# Myeloid-derived growth factor (mydgf), Danio rerio

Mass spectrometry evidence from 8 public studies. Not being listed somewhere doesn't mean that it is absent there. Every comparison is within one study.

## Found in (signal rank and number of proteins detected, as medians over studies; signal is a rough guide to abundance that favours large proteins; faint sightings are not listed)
* PAC2 cells | rank 1000 of 6400 (1 study)
* larval trunk | rank 990 of 5700 (1 study)
* embryo | rank 1100 of 5700 (2 studies, 580 to 1600)
* endothelial cells | rank 850 of 2000 (1 study)
* liver | rank 1600 of 5200 (1 study)
* atrium | rank 1800 of 5300 (1 study)
* ventricle | rank 2200 of 5000 (1 study)
* larva | rank 3100 of 6000 (1 study)